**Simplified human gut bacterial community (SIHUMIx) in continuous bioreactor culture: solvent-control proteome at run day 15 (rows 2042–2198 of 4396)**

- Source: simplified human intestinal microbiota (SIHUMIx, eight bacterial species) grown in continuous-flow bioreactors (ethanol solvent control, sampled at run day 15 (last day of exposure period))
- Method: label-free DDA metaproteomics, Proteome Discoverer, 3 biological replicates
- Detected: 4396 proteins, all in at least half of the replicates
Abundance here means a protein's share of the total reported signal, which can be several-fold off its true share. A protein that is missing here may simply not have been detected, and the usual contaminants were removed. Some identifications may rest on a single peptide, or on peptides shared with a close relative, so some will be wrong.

rank,gene or accession,protein name,matched species,abundance (ppm)
2042,BT_0778,Polyphosphate kinase 2-like protein OS,Bacteroides thetaiotaomicron,35
2043,A0A6P1YXU2,PG_binding_1 domain-containing protein OS,,35
2044,BT_1006,Putative nitroreductase OS,Bacteroides thetaiotaomicron,35
2045,A0A6P1Z5B1,Beta-galactosidase OS,,35
2046,BT_0625,Replicative DNA helicase OS,Bacteroides thetaiotaomicron,35
2047,BT_3761,N-acetyltransferase domain-containing protein,Bacteroides thetaiotaomicron,35
2048,A0A6P1Z846,50S ribosomal protein L24 OS,,35
2049,BT_p548230,Uncharacterized protein,Bacteroides thetaiotaomicron,35
2050,frdB,Fumarate reductase iron-sulfur subunit,Escherichia coli,35
2051,ispH,4-hydroxy-3-methylbut-2-enyl diphosphate reductase OS,Anaerostipes caccae,35
2052,BT_3984,SusD homolog OS,Bacteroides thetaiotaomicron,35
2053,BT_0297,Putative outer membrane lipoprotein silC OS,Bacteroides thetaiotaomicron,34
2054,A0A6P1YWE1,N-acetyltransferase OS,,34
2055,BT_3664,Putative alpha-glucosidase OS,Bacteroides thetaiotaomicron,34
2056,A0A6P1Z787,Transketolase OS,,34
2057,A0A6P1Z0F1,V-type ATP synthase subunit D OS,,34
2058,prmA,Ribosomal protein L11 methyltransferase,Bacteroides thetaiotaomicron,34
2059,BT_4638,DUF47 domain-containing protein,Bacteroides thetaiotaomicron,34
2060,narG,Respiratory nitrate reductase 1 alpha chain,Escherichia coli,34
2061,hutI,Imidazolonepropionase,Bacteroides thetaiotaomicron,34
2062,CLORAM_00302,"PTS system, lactose/cellobiose family IIC component (Fragment) OS",Thomasclavelia ramosa,34
2063,rpsG,30S ribosomal protein S7 OS,Thomasclavelia ramosa,34
2064,A0A6P1Z013,MFS transporter OS,,34
2065,hppA,Putative K(+)-stimulated pyrophosphate-energized sodium pump OS,Anaerostipes caccae,34
2066,BT_0545,Nitrogen regulatory protein P-II OS,Bacteroides thetaiotaomicron,34
2067,rplM,50S ribosomal protein L13 OS,Clostridium butyricum,34
2068,BT_1240,Leucine-rich repeat domain-containing protein,Bacteroides thetaiotaomicron,34
2069,BT_4719,NigD-like protein,Bacteroides thetaiotaomicron,34
2070,BT_3987,Endo-beta-N-acetylglucosaminidase F1 OS,Bacteroides thetaiotaomicron,34
2071,BT_1629,DUF5006 domain-containing protein,Bacteroides thetaiotaomicron,34
2072,BT_3246,Polysaccharide deacetylase OS,Bacteroides thetaiotaomicron,34
2073,BT_4756,Uncharacterized protein,Bacteroides thetaiotaomicron,33
2074,A0A6P1Z363,50S ribosomal protein L18 OS,,33
2075,yqhD,NADPH-dependent aldehyde reductase YqhD,Escherichia coli,33
2076,BT_2254,Putative pectate lyase OS,Bacteroides thetaiotaomicron,33
2077,ANACAC_02641,Right handed beta helix domain-containing protein,Anaerostipes caccae,33
2078,BT_1626,Beta-galactosidase OS,Bacteroides thetaiotaomicron,33
2079,hldD,ADP-L-glycero-D-manno-heptose-6-epimerase,Escherichia coli,33
2080,BT_1456,Thioredoxin (TRX) OS,Bacteroides thetaiotaomicron,33
2081,BT_0344,Lipoprotein,Bacteroides thetaiotaomicron,33
2082,BT_3528,Glycoside hydrolase family 125 protein,Bacteroides thetaiotaomicron,33
2083,engB,Probable GTP-binding protein EngB,Bacteroides thetaiotaomicron,33
2084,prfA,Peptide chain release factor 1,Bacteroides thetaiotaomicron,33
2085,bipA,Large ribosomal subunit assembly factor BipA,Escherichia coli,33
2086,BT_4379,Putative oxalate:formate antiporter OS,Bacteroides thetaiotaomicron,33
2087,cspC,Cold shock-like protein CspC,Escherichia coli,33
2088,BT_2845,Possible thiol-disulfide oxidoreductase OS,Bacteroides thetaiotaomicron,33
2089,BT_2144,Putative oxidoreductase OS,Bacteroides thetaiotaomicron,33
2090,A0A6P1YX47,Glycerol kinase OS,,33
2091,BT_2606,DUF1016 domain-containing protein,Bacteroides thetaiotaomicron,33
2092,BT_2230,DNA polymerase III subunit alpha OS,Bacteroides thetaiotaomicron,33
2093,BT_1531,Two-component system sensor histidine kinase OS,Bacteroides thetaiotaomicron,33
2094,BT_1668,TonB_C domain-containing protein OS,Bacteroides thetaiotaomicron,33
2095,BT_4608,Inner membrane component domain-containing protein,Bacteroides thetaiotaomicron,33
2096,proA,Gamma-glutamyl phosphate reductase,Bacteroides thetaiotaomicron,33
2097,A0A6P1Z1W0,Galactokinase OS,,33
2098,folE,GTP cyclohydrolase 1,Bacteroides thetaiotaomicron,32
2099,gatA,PTS system galactitol-specific EIIA component,Escherichia coli,32
2100,BT_4677,PepSY_like domain-containing protein OS,Bacteroides thetaiotaomicron,32
2101,BT_2038,Cation efflux system protein OS,Bacteroides thetaiotaomicron,32
2102,BT_2160,Putative regulatory protein OS,Bacteroides thetaiotaomicron,32
2103,BT_2238,Putative biotin--(Acetyl-CoA carboxylase) synthetase OS,Bacteroides thetaiotaomicron,32
2104,BT_2573,Glutamate/gamma-aminobutyrate anti-porter OS,Bacteroides thetaiotaomicron,32
2105,BT_0138,Transcriptional regulator OS,Bacteroides thetaiotaomicron,32
2106,BT_3490,Putative ATPase OS,Bacteroides thetaiotaomicron,32
2107,BT_3930,SPOR domain-containing protein OS,Bacteroides thetaiotaomicron,32
2108,fruA,PTS system fructose-specific EIIABC component OS,Anaerostipes caccae,32
2109,BT_3486,N-acetylgalactosamine-6-sulfatase OS,Bacteroides thetaiotaomicron,32
2110,BT_1502,Surface protein,Bacteroides thetaiotaomicron,32
2111,A0A6P1Z8Y5,Knotted carbamoyltransferase YgeW OS,,32
2112,tal,Probable transaldolase OS,Anaerostipes caccae,32
2113,BT_3805,Two-component system sensor histidine kinase OS,Bacteroides thetaiotaomicron,32
2114,ackA,Acetate kinase,Escherichia coli,32
2115,A0A6P1ZAS0,Dihydroxy-acid dehydratase OS,,32
2116,BT_4128,Putative Sua5/yciO/yrdC family protein OS,Bacteroides thetaiotaomicron,32
2117,BT_2050,Putative lipoprotein OS,Bacteroides thetaiotaomicron,32
2118,BT_3084,"Lipase, putative OS",Bacteroides thetaiotaomicron,31
2119,BT_1539,Cytidine deaminase OS,Bacteroides thetaiotaomicron,31
2120,atpA,ATP synthase subunit alpha OS,Clostridium butyricum,31
2121,BT_2997,DUF4136 domain-containing protein,Bacteroides thetaiotaomicron,31
2122,BT_1412,Iron-sulfur flavoprotein OS,Bacteroides thetaiotaomicron,31
2123,atpD,ATP synthase subunit beta OS,Thomasclavelia ramosa,31
2124,BT_2127,Putative beta-phosphoglucomutase OS,Bacteroides thetaiotaomicron,31
2125,ptb,Phosphate butyryltransferase OS,Clostridium butyricum,31
2126,BT_1699,AAA family ATPase,Bacteroides thetaiotaomicron,31
2127,ispF,"2-C-methyl-D-erythritol 2,4-cyclodiphosphate synthase",Bacteroides thetaiotaomicron,31
2128,ANACAC_01957,"Phosphotransferase system, EIIC OS",Anaerostipes caccae,31
2129,BT_0440,SusD homolog OS,Bacteroides thetaiotaomicron,31
2130,BT_2202,"Putative outer membrane protein, probably involved in nutrient binding OS",Bacteroides thetaiotaomicron,31
2131,BT_1352,Glycoside transferase family 4 OS,Bacteroides thetaiotaomicron,31
2132,BT_1451,DUF3575 domain-containing protein,Bacteroides thetaiotaomicron,31
2133,rpsP,30S ribosomal protein S16 OS,Thomasclavelia ramosa,31
2134,BT_3292,Beta-glucuronidase OS,Bacteroides thetaiotaomicron,31
2135,BT_3682,DUF4361 domain-containing protein,Bacteroides thetaiotaomicron,31
2136,BT_3081,Putative pectin degradation protein OS,Bacteroides thetaiotaomicron,31
2137,BT_3964,Putative secretory protein OS,Bacteroides thetaiotaomicron,31
2138,A0A6P1YVE3,Cobalt transporter OS,,31
2139,rplV,50S ribosomal protein L22 OS,Thomasclavelia ramosa,31
2140,CLORAM_01089,Phospho-sugar mutase OS,Thomasclavelia ramosa,31
2141,BT_1856,DUF4784 domain-containing protein,Bacteroides thetaiotaomicron,31
2142,BT_4260,Deoxycytidylate deaminase OS,Bacteroides thetaiotaomicron,31
2143,BT_1448,Biotin carboxyl carrier protein OS,Bacteroides thetaiotaomicron,31
2144,CLP_4220,glutamine synthetase,Clostridium butyricum,30
2145,BT_4333,DUF5063 domain-containing protein,Bacteroides thetaiotaomicron,30
2146,trxA,Thioredoxin OS,Thomasclavelia ramosa,30
2147,BT_1227,Uncharacterized protein,Bacteroides thetaiotaomicron,30
2148,A0A6P1YYS2,GMP synthase (glutamine-hydrolyzing) OS,,30
2149,dxs,1-deoxy-D-xylulose-5-phosphate synthase,Bacteroides thetaiotaomicron,30
2150,thiI,Probable tRNA sulfurtransferase OS,Clostridium butyricum,30
2151,BT_1811,MerR HTH family regulatory protein,Bacteroides thetaiotaomicron,30
2152,pepD,Cytosol non-specific dipeptidase,Escherichia coli,30
2153,proB,Glutamate 5-kinase,Bacteroides thetaiotaomicron,30
2154,thiL,Thiamine-monophosphate kinase OS,Bacteroides thetaiotaomicron,30
2155,BT_0451,SusD homolog OS,Bacteroides thetaiotaomicron,30
2156,infB,Translation initiation factor IF-2 OS,Clostridium butyricum,30
2157,A0A6P1Z8R7,ABC transporter ATP-binding protein OS,,30
2158,radA,DNA repair protein RadA OS,Bacteroides thetaiotaomicron,30
2159,A0A6P1ZAP7,Orotate phosphoribosyltransferase OS,,30
2160,BT_3646,Dihydropteroate synthase OS,Bacteroides thetaiotaomicron,30
2161,BT_0167,DUF86 domain-containing protein,Bacteroides thetaiotaomicron,30
2162,BT_0684,Putative long-chain-fatty-acid--CoA ligase OS,Bacteroides thetaiotaomicron,30
2163,BT_2360,Transcriptional regulator OS,Bacteroides thetaiotaomicron,30
2164,tal,Probable transaldolase OS,Clostridium butyricum,30
2165,A0A6P1Z093,Alpha-galactosidase OS,,30
2166,A0A6P1Z3Z5,4-hydroxy-tetrahydrodipicolinate synthase OS,,30
2167,BT_1047,SusD homolog OS,Bacteroides thetaiotaomicron,30
2168,A0A6P1YY87,Uncharacterized protein OS,,30
2169,malK,Maltose/maltodextrin import ATP-binding protein MalK,Escherichia coli,30
2170,A0A6P1Z5I5,Uridine phosphorylase OS,,30
2171,BT_4322,DAGKc domain-containing protein OS,Bacteroides thetaiotaomicron,30
2172,ANACAC_02723,Putative fructose-6-phosphate aldolase OS,Anaerostipes caccae,30
2173,murB,UDP-N-acetylenolpyruvoylglucosamine reductase,Bacteroides thetaiotaomicron,30
2174,BT_1056,TonB-like protein OS,Bacteroides thetaiotaomicron,30
2175,gpmI,"2,3-bisphosphoglycerate-independent phosphoglycerate mutase",Escherichia coli,30
2176,A0A6P1YZP3,NAD-dependent malic enzyme OS,,30
2177,A0A6P1YVV5,ATP synthase subunit beta OS,,29
2178,A0A6P1Z845,Aldo/keto reductase OS,,29
2179,mtlD,Mannitol-1-phosphate 5-dehydrogenase,Escherichia coli,29
2180,BT_3344,DUF4973 domain-containing protein,Bacteroides thetaiotaomicron,29
2181,BT_1731,DUF4924 family protein,Bacteroides thetaiotaomicron,29
2182,BT_3869,UPF0246 protein BT_3869,Bacteroides thetaiotaomicron,29
2183,BT_1078,UPF0301 protein BT_1078,Bacteroides thetaiotaomicron,29
2184,rpoC,DNA-directed RNA polymerase subunit beta' OS,Clostridium butyricum,29
2185,rbfA,30S ribosome-binding factor,Escherichia coli,29
2186,hisH,Imidazole glycerol phosphate synthase subunit HisH,Bacteroides thetaiotaomicron,29
2187,A0A6P1YXY0,Sporulation protein OS,,29
2188,apt,Adenine phosphoribosyltransferase,Bacteroides thetaiotaomicron,29
2189,mraY,Phospho-N-acetylmuramoyl-pentapeptide-transferase,Bacteroides thetaiotaomicron,29
2190,CLORAM_00829,DUF871 domain-containing protein OS,Thomasclavelia ramosa,29
2191,A0A6P1YXZ0,,,29
2192,BT_4123,Exo-poly-alpha-D-galacturonosidase OS,Bacteroides thetaiotaomicron,29
2193,BT_2402,"Phosphoglycerate mutase (2,3-diphosphoglycerate-independent) OS",Bacteroides thetaiotaomicron,29
2194,pgi,Glucose-6-phosphate isomerase OS,Thomasclavelia ramosa,29
2195,ANACAC_00610,DUF1833 domain-containing protein,Anaerostipes caccae,29
2196,rsgA2,Small ribosomal subunit biogenesis GTPase RsgA 2,Bacteroides thetaiotaomicron,28
2197,A0A6P1Z7G8,Uncharacterized protein OS,,28
2198,BT_2551,Phosphate butyryltransferase OS,Bacteroides thetaiotaomicron,28